Cer 44:1;O2

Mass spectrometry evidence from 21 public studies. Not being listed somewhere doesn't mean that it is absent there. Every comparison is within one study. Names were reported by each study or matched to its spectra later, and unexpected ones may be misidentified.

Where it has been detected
blood plasma (Homo sapiens)  3 studies
liver (Mus musculus)  2 studies
duodenum (Canis lupus familiaris)  1 study
ileum (Canis lupus familiaris)  1 study
colon (Canis lupus familiaris)  1 study
rectum (Canis lupus familiaris)  1 study
skeletal muscle (Danio rerio)  1 study
MDA-MB-468 cells (Homo sapiens)  1 study
urine (Homo sapiens)  1 study
kidney (Homo sapiens)  1 study
K562 cells (Homo sapiens)  1 study
tongue (Homo sapiens)  1 study
BE(2) cells (Homo sapiens)  1 study
CHLA-122 cells (Homo sapiens)  1 study
CHLA-15 cells (Homo sapiens)  1 study
blood serum (Homo sapiens)  1 study
RCC4 cells (Homo sapiens)  1 study
cecal contents (Mus musculus)  1 study
gastric antrum (Mus musculus)  1 study
gastric corpus (Mus musculus)  1 study
liver tumor (Mus musculus)  1 study
feces (Mus musculus)  1 study
bone marrow-derived macrophages (Mus musculus)  1 study
blood serum (Rattus norvegicus)  1 study
kidney (Rattus norvegicus)  1 study
lung (Rattus norvegicus)  1 study
liver (Rattus norvegicus)  1 study

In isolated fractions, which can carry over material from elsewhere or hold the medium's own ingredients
gastric antrum, isolated glands (Mus musculus)  1 study
gastric corpus, isolated glands (Mus musculus)  1 study

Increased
feces of adult C57BL/6 mice; specific-pathogen-free microbiota vs germ-free: 2.3-fold (n=6)
human MDA-MB-468 breast cancer cells; 370 µM homocysteine for 48 h vs 100 µM methionine at 0 h: 1.7-fold (n=4)

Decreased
liver of pregnant mice at gestational day 17; LPS (5 h) vs vehicle: 1.8-fold (n=7)